# Bacteroides thetaiotaomicron ddl – D-alanine--D-alanine ligase

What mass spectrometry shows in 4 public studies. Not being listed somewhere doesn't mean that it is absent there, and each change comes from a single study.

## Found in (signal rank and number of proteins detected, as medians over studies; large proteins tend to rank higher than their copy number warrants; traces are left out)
  cultured cells (Bacteroides thetaiotaomicron with Agathobacter rectalis)	#340 of 2000 (1 study)
  cultured cells	#730 of 1900 (4 studies, 350 to 820)

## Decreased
  BT1221 (G6PDH) deletion vs wild type — whole cells of Bacteroides thetaiotaomicron VPI-5482 — 1.7-fold (n=6)
  rokA (glucokinase) deletion vs wild type — whole cells of Bacteroides thetaiotaomicron VPI-5482 — 1.6-fold (n=5)